# PE P-15:0_22:6

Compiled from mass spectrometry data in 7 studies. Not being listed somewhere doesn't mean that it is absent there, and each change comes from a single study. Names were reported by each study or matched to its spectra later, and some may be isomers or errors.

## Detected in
* blood plasma (Mus musculus) | 2 studies
* blood plasma (Homo sapiens) | 1 study
* HT-1080 cells (Homo sapiens) | 1 study
* heart (Mus musculus) | 1 study
* ear skin (Mus musculus) | 1 study

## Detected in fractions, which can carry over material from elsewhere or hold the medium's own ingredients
* skeletal muscle, mitochondria (Homo sapiens) | 1 study
* kidney cortex, mitochondria (Rattus norvegicus) | 1 study

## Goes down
* swim training (4 weeks) vs non-swimming [blood plasma of adult male FVB/N mice]: 1.8x (n=6)